## Profilin (APZ42_024488), Daphnia magna [A0A164TXA3]

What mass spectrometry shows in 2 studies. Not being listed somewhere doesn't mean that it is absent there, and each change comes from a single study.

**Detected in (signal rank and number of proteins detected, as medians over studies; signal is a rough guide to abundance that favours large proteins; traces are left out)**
gut	#130 of 5000 (1 study)
whole organism	#220 of 2300 (1 study)
whole body	#620 of 4400 (1 study)